== Proteome of human intracranial thrombi retrieved by mechanical thrombectomy in acute ischemic stroke (1 to 304 of 1216) ==

Blood clots blocking brain arteries were removed by mechanical thrombectomy from patients with acute ischemic stroke. The clots were frozen on retrieval, then homogenized and briefly separated by gel electrophoresis before label-free LC-MS/MS. The page pools clots of cardioembolic origin (formed in the heart) and atherothrombotic origin (formed on atherosclerotic plaque in large arteries). A clot consists of a fibrin mesh that traps red blood cells, platelets, leukocytes and plasma proteins.

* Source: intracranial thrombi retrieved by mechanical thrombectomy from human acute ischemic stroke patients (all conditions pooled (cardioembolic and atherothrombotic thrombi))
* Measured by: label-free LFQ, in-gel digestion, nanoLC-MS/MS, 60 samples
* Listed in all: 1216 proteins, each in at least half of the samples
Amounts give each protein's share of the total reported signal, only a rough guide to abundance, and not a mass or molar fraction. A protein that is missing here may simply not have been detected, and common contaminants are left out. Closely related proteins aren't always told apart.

* ALB Albumin [P02768]; 13%
* ACTB Actin, cytoplasmic 1 [P60709]; 9.4%
* HBB Hemoglobin subunit beta [P68871]; 5.8%
* CA1 Carbonic anhydrase 1 [P00915]; 4.5%
* FLNA Filamin-A [P21333]; 4.2%
* HBA1 Hemoglobin subunit alpha [P69905]; 2.9%
* FGB Fibrinogen beta chain [P02675]; 2.5%
* FGG Fibrinogen gamma chain [P02679]; 2.5%
* TLN1 Talin-1 [Q9Y490]; 2.4%
* MYH9 Myosin-9 [P35579]; 2.2%
* ITGA2B Integrin alpha-IIb [P08514]; 2%
* LTF Lactotransferrin [P02788]; 1.7%
* CAT Catalase [P04040]; 1.5%
* SLC4A1 Band 3 anion transport protein [P02730]; 1.5%
* ACTN1 Alpha-actinin-1 [P12814]; 1.5%
* THBS1 Thrombospondin-1 [P07996]; 1.4%
* ITGB3 Integrin beta-3 [P05106]; 1.1%
* MPO Myeloperoxidase [P05164]; 1%
* GAPDH Glyceraldehyde-3-phosphate dehydrogenase [P04406]; 1%
* VCL Vinculin [P18206]; 1%
* FGA Fibrinogen alpha chain [P02671]; 1%
* PRDX2 Peroxiredoxin-2 [P32119]; 0.98%
* IGHG1 Immunoglobulin heavy constant gamma 1 [P01857]; 0.93%
* SPTB Spectrin beta chain, erythrocytic [P11277]; 0.81%
* SPTA1 Spectrin alpha chain, erythrocytic 1 [P02549]; 0.77%
* CA2 Carbonic anhydrase 2 [P00918]; 0.74%
* ALDOA Fructose-bisphosphate aldolase A [P04075]; 0.7%
* GSN Gelsolin [P06396]; 0.66%
* YWHAZ 14-3-3 protein zeta/delta [P63104]; 0.62%
* F13A1 Coagulation factor XIII A chain [P00488]; 0.6%
* A2M Alpha-2-macroglobulin [P01023]; 0.59%
* C3 Complement C3 [P01024]; 0.58%
* ENO1 Alpha-enolase [P06733]; 0.55%
* LDHB L-lactate dehydrogenase B chain [P07195]; 0.54%
* TF Serotransferrin [P02787]; 0.52%
* SERPINA1 Alpha-1-antitrypsin [P01009]; 0.48%
* FN1 Fibronectin [P02751]; 0.47%
* FERMT3 Fermitin family homolog 3 [Q86UX7]; 0.46%
* STOM Stomatin [P27105]; 0.43%
* WDR1 WD repeat-containing protein 1 [O75083]; 0.39%
* ANK1 Ankyrin-1 [P16157]; 0.37%
* PKM Pyruvate kinase PKM [P14618]; 0.34%
* HSPA8 Heat shock cognate 71 kDa protein [P11142]; 0.32%
* LDHA L-lactate dehydrogenase A chain [P00338]; 0.31%
* HP Haptoglobin [P00738]; 0.3%
* PRDX6 Peroxiredoxin-6 [P30041]; 0.3%
* TKT Transketolase [P29401]; 0.29%
* IGKC Immunoglobulin kappa constant [P01834]; 0.27%
* BLVRB Flavin reductase (NADPH) [P30043]; 0.27%
* SERPINB1 Leukocyte elastase inhibitor [P30740]; 0.26%
* ELANE Neutrophil elastase [P08246]; 0.24%
* TPM4 Tropomyosin alpha-4 chain [P67936]; 0.24%
* IGHA1 Immunoglobulin heavy constant alpha 1 [P01876]; 0.23%
* EPB42 Protein 4.2 [P16452]; 0.23%
* CAP1 Adenylyl cyclase-associated protein 1 [Q01518]; 0.22%
* SELENBP1 Methanethiol oxidase [Q13228]; 0.22%
* PGK1 Phosphoglycerate kinase 1 [P00558]; 0.22%
* GDI2 Rab GDP dissociation inhibitor beta [P50395]; 0.2%
* CORO1A Coronin-1A [P31146]; 0.19%
* TPI1 Triosephosphate isomerase [P60174]; 0.19%
* CLTC Clathrin heavy chain 1 [Q00610]; 0.19%
* GPI Glucose-6-phosphate isomerase [P06744]; 0.18%
* PDIA3 Protein disulfide-isomerase A3 [P30101]; 0.18%
* HSP90AA1 Heat shock protein HSP 90-alpha [P07900]; 0.18%
* PLG Plasminogen [P00747]; 0.17%
* MSN Moesin [P26038]; 0.17%
* HSPA5 Endoplasmic reticulum chaperone BiP [P11021]; 0.16%
* LCP1 Plastin-2 [P13796]; 0.16%
* PRTN3 Myeloblastin [P24158]; 0.16%
* CLIC1 Chloride intracellular channel protein 1 [O00299]; 0.15%
* VCP Transitional endoplasmic reticulum ATPase [P55072]; 0.15%
* IGHG2 Immunoglobulin heavy constant gamma 2 [P01859]; 0.14%
* ACTR3 Actin-related protein 3 [P61158]; 0.14%
* YWHAE 14-3-3 protein epsilon [P62258]; 0.14%
* ANXA1 Annexin A1 [P04083]; 0.14%
* ATP5F1B ATP synthase F(1) complex subunit beta, mitochondrial [P06576]; 0.13%
* P4HB Protein disulfide-isomerase [P07237]; 0.13%
* IGLC3/IGLC2 Immunoglobulin lambda constant 3 [P0DOY3]; 0.13%
* BPGM Bisphosphoglycerate mutase [P07738]; 0.13%
* PNP Purine nucleoside phosphorylase [P00491]; 0.13%
* TALDO1 Transaldolase [P37837]; 0.13%
* MMP9 Matrix metalloproteinase-9 [P14780]; 0.13%
* ANXA3 Annexin A3 [P12429]; 0.12%
* PLEK Pleckstrin [P08567]; 0.12%
* G6PD Glucose-6-phosphate 1-dehydrogenase [P11413]; 0.12%
* A0A1W2PNV4 Actin-related protein 2/3 complex subunit 1A; 0.12%
* CD36 Platelet glycoprotein 4 [P16671]; 0.12%
* CTSG Cathepsin G [P08311]; 0.12%
* LIMS1 LIM and senescent cell antigen-like-containing domain protein 1 [P48059]; 0.11%
* C4B Complement C4-B [P0C0L5]; 0.11%
* ALDH1A1 Aldehyde dehydrogenase 1A1 [P00352]; 0.11%
* HSP90B1 Endoplasmin [P14625]; 0.11%
* EPB41 Protein 4.1 [P11171]; 0.11%
* MDH1 Malate dehydrogenase, cytoplasmic [P40925]; 0.11%
* ACTN4 Alpha-actinin-4 [O43707]; 0.11%
* ALAD Delta-aminolevulinic acid dehydratase [P13716]; 0.11%
* CALR Calreticulin [P27797]; 0.11%
* GP1BB Platelet glycoprotein Ib beta chain [P13224]; 0.1%
* ITGAM Integrin alpha-M [P11215]; 0.1%
* IGHG3 Immunoglobulin heavy constant gamma 3 [P01860]; 0.1%
* GANAB Neutral alpha-glucosidase AB [Q14697]; 0.099%
* PECAM1 Platelet endothelial cell adhesion molecule [P16284]; 0.099%
* ARPC2 Actin-related protein 2/3 complex subunit 2 [O15144]; 0.097%
* LCN2 Neutrophil gelatinase-associated lipocalin [P80188]; 0.097%
* VIM Vimentin [P08670]; 0.094%
* F2 Prothrombin [P00734]; 0.093%
* HBD Hemoglobin subunit delta [P02042]; 0.091%
* VWF von Willebrand factor [P04275]; 0.091%
* MDH2 Malate dehydrogenase, mitochondrial [P40926]; 0.091%
* HSPA1B/HSPA1A Heat shock 70 kDa protein 1B [P0DMV9]; 0.09%
* CORO1C Coronin-1C [Q9ULV4]; 0.09%
* GP1BA Platelet glycoprotein Ib alpha chain [P07359]; 0.089%
* ITGA6 Integrin alpha-6 [P23229]; 0.089%
* MMRN1 Multimerin-1 [Q13201]; 0.087%
* ACTR2 Actin-related protein 2 [P61160]; 0.086%
* RAP1B/RAP1BL Ras-related protein Rap-1b [P61224]; 0.086%
* ATP2A3 Sarcoplasmic/endoplasmic reticulum calcium ATPase 3 [Q93084]; 0.085%
* PGD 6-phosphogluconate dehydrogenase, decarboxylating [P52209]; 0.085%
* HK1 Hexokinase-1 [P19367]; 0.085%
* APOB Apolipoprotein B-100 [P04114]; 0.082%
* APOA1 Apolipoprotein A-I [P02647]; 0.081%
* HPX Hemopexin [P02790]; 0.081%
* SLC2A3 Solute carrier family 2, facilitated glucose transporter member 3 [P11169]; 0.08%
* TUBB1 Tubulin beta-1 chain [Q9H4B7]; 0.08%
* SLC2A1 Solute carrier family 2, facilitated glucose transporter member 1 [P11166]; 0.079%
* CP Ceruloplasmin [P00450]; 0.079%
* SERPINA3 Alpha-1-antichymotrypsin [P01011]; 0.079%
* GSTO1 Glutathione S-transferase omega-1 [P78417]; 0.077%
* AZU1 Azurocidin [P20160]; 0.076%
* CAPN1 Calpain-1 catalytic subunit [P07384]; 0.076%
* ANXA6 Annexin A6 [P08133]; 0.075%
* CAPZA1 F-actin-capping protein subunit alpha-1 [P52907]; 0.074%
* EPX Eosinophil peroxidase [P11678]; 0.073%
* GNAI2 Guanine nucleotide-binding protein G(i) subunit alpha-2 [P04899]; 0.072%
* F5 Coagulation factor V [P12259]; 0.072%
* UBA1 Ubiquitin-like modifier-activating enzyme 1 [P22314]; 0.071%
* APEH Acylamino-acid-releasing enzyme [P13798]; 0.069%
* TUBA1A/TUBA3D/TUBA3C/… Tubulin alpha-1A chain [Q71U36]; 0.068%
* PTGS1 Prostaglandin G/H synthase 1 [P23219]; 0.068%
* AHCY Adenosylhomocysteinase [P23526]; 0.067%
* LTA4H Leukotriene A-4 hydrolase [P09960]; 0.066%
* CAPZB F-actin-capping protein subunit beta [P47756]; 0.066%
* ARHGDIB Rho GDP-dissociation inhibitor 2 [P52566]; 0.065%
* TPP2 Tripeptidyl-peptidase 2 [P29144]; 0.064%
* VDAC3 Non-selective voltage-gated ion channel VDAC3 [Q9Y277]; 0.063%
* BPI Bactericidal permeability-increasing protein [P17213]; 0.063%
* GSTP1 Glutathione S-transferase P [P09211]; 0.063%
* ITGB2 Integrin beta-2 [P05107]; 0.062%
* PRDX1 Peroxiredoxin-1 [Q06830]; 0.061%
* UBA52/RPS27A/UBB/… Ubiquitin-ribosomal protein eL40 fusion protein [P62987]; 0.061%
* IGHM Immunoglobulin heavy constant mu [P01871]; 0.061%
* HLA-A HLA class I histocompatibility antigen, A alpha chain [P04439]; 0.06%
* GC Vitamin D-binding protein [P02774]; 0.06%
* ITGB1 Integrin beta-1 [P05556]; 0.058%
* CFH Complement factor H [P08603]; 0.058%
* CCT8 T-complex protein 1 subunit theta [P50990]; 0.057%
* CS Citrate synthase, mitochondrial [O75390]; 0.057%
* GSR Glutathione reductase, mitochondrial [P00390]; 0.056%
* RNH1 Ribonuclease inhibitor [P13489]; 0.055%
* CANX Calnexin [P27824]; 0.055%
* PYGL Glycogen phosphorylase, liver form [P06737]; 0.054%
* ALOX12 Polyunsaturated fatty acid lipoxygenase ALOX12 [P18054]; 0.054%
* ANXA5 Annexin A5 [P08758]; 0.053%
* SERPINF2 Alpha-2-antiplasmin [P08697]; 0.052%
* ITGA2 Integrin alpha-2 [P17301]; 0.05%
* PGAM1 Phosphoglycerate mutase 1 [P18669]; 0.049%
* MYH14 Myosin-14 [Q7Z406]; 0.049%
* RSU1 Ras suppressor protein 1 [Q15404]; 0.049%
* SERPINC1 Antithrombin-III [P01008]; 0.048%
* CD9 CD9 antigen [P21926]; 0.048%
* CAVIN2 Caveolae-associated protein 2 [O95810]; 0.048%
* HSD17B4 Peroxisomal multifunctional enzyme type 2 [P51659]; 0.047%
* CD47 Leukocyte surface antigen CD47 [Q08722]; 0.047%
* RAB27B Ras-related protein Rab-27B [O00194]; 0.047%
* APMAP Adipocyte plasma membrane-associated protein [Q9HDC9]; 0.047%
* GPD2 Glycerol-3-phosphate dehydrogenase, mitochondrial [P43304]; 0.045%
* YWHAH 14-3-3 protein eta [Q04917]; 0.045%
* PDIA6 Protein disulfide-isomerase A6 [Q15084]; 0.044%
* YWHAB 14-3-3 protein beta/alpha [P31946]; 0.044%
* ESD S-formylglutathione hydrolase [P10768]; 0.044%
* TPM3 Tropomyosin alpha-3 chain [P06753]; 0.043%
* CYB5R3 NADH-cytochrome b5 reductase 3 [P00387]; 0.043%
* ORM1 Alpha-1-acid glycoprotein 1 [P02763]; 0.043%
* F11R Junctional adhesion molecule A [Q9Y624]; 0.042%
* TUBB4B/TUBB4A Tubulin beta-4B chain [P68371]; 0.041%
* APOH Beta-2-glycoprotein 1 [P02749]; 0.04%
* ANXA7 Annexin A7 [P20073]; 0.04%
* GDI1 Rab GDP dissociation inhibitor alpha [P31150]; 0.04%
* RPN1 Dolichyl-diphosphooligosaccharide--protein glycosyltransferase subunit 1 [P04843]; 0.039%
* PSMA1 Proteasome subunit alpha type-1 [P25786]; 0.039%
* ACLY ATP-citrate synthase [P53396]; 0.039%
* SRC Proto-oncogene tyrosine-protein kinase Src [P12931]; 0.039%
* MNDA Myeloid cell nuclear differentiation antigen [P41218]; 0.039%
* STIP1 Stress-induced-phosphoprotein 1 [P31948]; 0.039%
* YWHAG 14-3-3 protein gamma [P61981]; 0.038%
* COPS2 COP9 signalosome complex subunit 2 [P61201]; 0.038%
* EEF1A1/EEF1A1P5 Elongation factor 1-alpha 1 [P68104]; 0.038%
* HSP90AB1 Heat shock protein HSP 90-beta [P08238]; 0.037%
* IDH2 Isocitrate dehydrogenase [NADP], mitochondrial [P48735]; 0.037%
* PARK7 Parkinson disease protein 7 [Q99497]; 0.037%
* GOT1 Aspartate aminotransferase, cytoplasmic [P17174]; 0.037%
* PGM2 Phosphopentomutase [Q96G03]; 0.037%
* FLOT2 Flotillin-2 [Q14254]; 0.037%
* PTPN6 Tyrosine-protein phosphatase non-receptor type 6 [P29350]; 0.036%
* ITIH4 Inter-alpha-trypsin inhibitor heavy chain H4 [Q14624]; 0.036%
* ATIC Bifunctional purine biosynthesis protein ATIC [P31939]; 0.035%
* SLC25A6/SLC25A4 ADP/ATP translocase 3 [P12236]; 0.035%
* CLU Clusterin [P10909]; 0.034%
* IQGAP2 Ras GTPase-activating-like protein IQGAP2 [Q13576]; 0.034%
* ANXA11 Annexin A11 [P50995]; 0.033%
* PDIA4 Protein disulfide-isomerase A4 [P13667]; 0.033%
* ILK Scaffold protein ILK [Q13418]; 0.033%
* CCT2 T-complex protein 1 subunit beta [P78371]; 0.033%
* TBXAS1 Thromboxane-A synthase [P24557]; 0.033%
* PA2G4 Proliferation-associated protein 2G4 [Q9UQ80]; 0.032%
* ST13/ST13P4/ST13P5 Hsc70-interacting protein [P50502]; 0.032%
* ANXA2/ANXA2P2 Annexin A2 [P07355]; 0.032%
* GNB1 Guanine nucleotide-binding protein G(I)/G(S)/G(T) subunit beta-1 [P62873]; 0.031%
* RAB11B/RAB11A Ras-related protein Rab-11B [Q15907]; 0.031%
* NAPRT Nicotinate phosphoribosyltransferase [Q6XQN6]; 0.031%
* DPP3 Dipeptidyl peptidase 3 [Q9NY33]; 0.031%
* VASP Vasodilator-stimulated phosphoprotein [P50552]; 0.031%
* PROS1 Vitamin K-dependent protein S [P07225]; 0.031%
* ACADVL Very long-chain specific acyl-CoA dehydrogenase, mitochondrial [P49748]; 0.03%
* UGGT1 UDP-glucose:glycoprotein glucosyltransferase 1 [Q9NYU2]; 0.03%
* SOD2 Superoxide dismutase [Mn], mitochondrial [P04179]; 0.03%
* CCT7 T-complex protein 1 subunit eta [Q99832]; 0.03%
* PSMA6 Proteasome subunit alpha type-6 [P60900]; 0.03%
* VDAC2 Non-selective voltage-gated ion channel VDAC2 [P45880]; 0.029%
* RPN2 Dolichyl-diphosphooligosaccharide--protein glycosyltransferase subunit 2 [P04844]; 0.029%
* CFB Complement factor B [P00751]; 0.029%
* VDAC1 Non-selective voltage-gated ion channel VDAC1 [P21796]; 0.029%
* GCLC Glutamate--cysteine ligase catalytic subunit [P48506]; 0.029%
* KPNB1 Importin subunit beta-1 [Q14974]; 0.028%
* PGM1 Phosphoglucomutase-1 [P36871]; 0.028%
* VTN Vitronectin [P04004]; 0.028%
* IQGAP1 Ras GTPase-activating-like protein IQGAP1 [P46940]; 0.028%
* OLFM4 Olfactomedin-4 [Q6UX06]; 0.028%
* PLEC Plectin [Q15149]; 0.028%
* ALDOC Fructose-bisphosphate aldolase C [P09972]; 0.027%
* CCT4 T-complex protein 1 subunit delta [P50991]; 0.027%
* C5 Complement C5 [P01031]; 0.027%
* RTN4 Reticulon-4 [Q9NQC3]; 0.027%
* CCT3 T-complex protein 1 subunit gamma [P49368]; 0.027%
* ESYT1 Extended synaptotagmin-1 [Q9BSJ8]; 0.027%
* GSS Glutathione synthetase [P48637]; 0.027%
* ITIH2 Inter-alpha-trypsin inhibitor heavy chain H2 [P19823]; 0.027%
* PSMA7 Proteasome subunit alpha type-7 [O14818]; 0.027%
* PSMD2 26S proteasome non-ATPase regulatory subunit 2 [Q13200]; 0.027%
* EEF1G Elongation factor 1-gamma [P26641]; 0.026%
* HRG Histidine-rich glycoprotein [P04196]; 0.026%
* TGM2 Protein-glutamine gamma-glutamyltransferase 2 [P21980]; 0.026%
* ENDOD1 Endonuclease domain-containing 1 protein [O94919]; 0.026%
* FLOT1 Flotillin-1 [O75955]; 0.026%
* AP1B1 AP-1 complex subunit beta-1 [Q10567]; 0.026%
* USP14 Ubiquitin carboxyl-terminal hydrolase 14 [P54578]; 0.026%
* CCT6A T-complex protein 1 subunit zeta [P40227]; 0.026%
* C4BPA C4b-binding protein alpha chain [P04003]; 0.026%
* RAB10 Ras-related protein Rab-10 [P61026]; 0.025%
* DDOST Dolichyl-diphosphooligosaccharide--protein glycosyltransferase 48 kDa subunit [P39656]; 0.025%
* PSMA4 Proteasome subunit alpha type-4 [P25789]; 0.025%
* FH Fumarate hydratase, mitochondrial [P07954]; 0.025%
* APCS Serum amyloid P-component [P02743]; 0.025%
* MAOB Amine oxidase [flavin-containing] B [P27338]; 0.025%
* HPRT1 Hypoxanthine-guanine phosphoribosyltransferase [P00492]; 0.025%
* ME2 NAD-dependent malic enzyme, mitochondrial [P23368]; 0.024%
* SEPTIN7 Septin-7 [Q16181]; 0.024%
* PRPS1 Ribose-phosphate pyrophosphokinase 1 [P60891]; 0.024%
* ACO2 Aconitate hydratase, mitochondrial [Q99798]; 0.024%
* USP5 Ubiquitin carboxyl-terminal hydrolase 5 [P45974]; 0.023%
* SACM1L Phosphatidylinositol-3-phosphatase SAC1 [Q9NTJ5]; 0.023%
* CPNE3 Copine-3 [O75131]; 0.023%
* FASN Fatty acid synthase [P49327]; 0.023%
* SELP P-selectin [P16109]; 0.023%
* DPYSL2 Dihydropyrimidinase-related protein 2 [Q16555]; 0.022%
* ARHGDIA Rho GDP-dissociation inhibitor 1 [P52565]; 0.022%
* PTPRC Receptor-type tyrosine-protein phosphatase C [P08575]; 0.022%
* ZYX Zyxin [Q15942]; 0.022%
* HAGH Hydroxyacylglutathione hydrolase, mitochondrial [Q16775]; 0.022%
* NNT NAD(P) transhydrogenase, mitochondrial [Q13423]; 0.021%
* S100A9 Protein S100-A9 [P06702]; 0.021%
* DDB1 DNA damage-binding protein 1 [Q16531]; 0.021%
* STXBP2 Syntaxin-binding protein 2 [Q15833]; 0.021%
* GOT2 Aspartate aminotransferase, mitochondrial [P00505]; 0.021%
* ANXA4 Annexin A4 [P09525]; 0.021%
* MMP8 Neutrophil collagenase [P22894]; 0.021%
* A1BG Alpha-1B-glycoprotein [P04217]; 0.021%
* PEPD Xaa-Pro dipeptidase [P12955]; 0.021%
* DDI2 Protein DDI1 homolog 2 [Q5TDH0]; 0.021%
* PDCD6IP Programmed cell death 6-interacting protein [Q8WUM4]; 0.021%
* KNG1 Kininogen-1 [P01042]; 0.02%
* PSME1 Proteasome activator complex subunit 1 [Q06323]; 0.02%
* PTPA Serine/threonine-protein phosphatase 2A activator [Q15257]; 0.02%
* CAPZA2 F-actin-capping protein subunit alpha-2 [P47755]; 0.02%
* CFL1 Cofilin-1 [P23528]; 0.02%
* ENO2 Gamma-enolase [P09104]; 0.02%
* PSMA5 Proteasome subunit alpha type-5 [P28066]; 0.02%
* S100A8 Protein S100-A8 [P05109]; 0.02%
* ARPC1B Actin-related protein 2/3 complex subunit 1B [O15143]; 0.02%
* UNC13D Protein unc-13 homolog D [Q70J99]; 0.02%
* MPST 3-mercaptopyruvate sulfurtransferase [P25325]; 0.02%
* SEPTIN11 Septin-11 [Q9NVA2]; 0.02%
* NAP1L1 Nucleosome assembly protein 1-like 1 [P55209]; 0.019%
* BIN2 Bridging integrator 2 [Q9UBW5]; 0.019%

The most abundant proteins reflect a clot's main components: the fibrinogen chains and factor XIII A of the fibrin network, platelet adhesion machinery (integrin alpha-IIb/beta-3, talin-1, filamin-A, thrombospondin-1), red cell proteins (carbonic anhydrase 1, band 3, erythrocytic spectrins), and neutrophil granule proteins (lactotransferrin, myeloperoxidase). Hemoglobin was cut out of the gel before digestion, so its rank understates its true abundance. Plasma proteins such as albumin and immunoglobulins partly come from blood trapped in the clot.